Drosophila melanogaster Dmel\CG1575 (LD45266p)

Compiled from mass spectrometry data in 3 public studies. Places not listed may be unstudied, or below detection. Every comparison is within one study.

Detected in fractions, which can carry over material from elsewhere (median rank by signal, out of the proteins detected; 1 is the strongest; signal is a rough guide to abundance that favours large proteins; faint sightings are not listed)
Kc167 cells, nucleus	rank 840 of 3600 (1 study)

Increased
dissected guts of adult male Drosophila melanogaster; P. entomophila infection (16 h) vs uninfected: quantified only in male 16 h infected (n=5)

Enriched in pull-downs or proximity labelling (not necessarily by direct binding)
oligo-dT polyA+ RNA pull-downs from Drosophila S2 cells; formaldehyde crosslinked vs non-crosslinked: quantified only in FA (n=3)